PE O-39:5

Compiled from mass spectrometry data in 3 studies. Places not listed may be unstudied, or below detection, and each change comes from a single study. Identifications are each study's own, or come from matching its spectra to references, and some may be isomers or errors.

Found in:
- epididymal adipose tissue (Mus musculus) [1 study]
- cerebral cortex (Mus musculus) [1 study]
- liver (Mus musculus) [1 study]
- skeletal muscle (Mus musculus) [1 study]
- heart (Rattus norvegicus) [1 study]
- lung (Rattus norvegicus) [1 study]